# RemO protein (MSMEG_4962), Mycolicibacterium smegmatis

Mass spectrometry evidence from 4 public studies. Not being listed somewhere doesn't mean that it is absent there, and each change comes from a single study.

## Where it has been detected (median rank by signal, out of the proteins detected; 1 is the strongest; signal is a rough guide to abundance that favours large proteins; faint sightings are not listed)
  cultured cells  rank 1400 of 3600 (4 studies, 1100 to 2000)

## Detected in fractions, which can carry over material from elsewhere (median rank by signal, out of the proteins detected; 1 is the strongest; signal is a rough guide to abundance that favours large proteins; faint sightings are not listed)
  cultured cells, ribosomes  rank 530 of 3100 (1 study)

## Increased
  heat shock 45 °C for 3 h vs 37 °C, wild type, in Mycolicibacterium smegmatis MC2 155 cultures grown in 7H9 medium: 1.7x (n=3)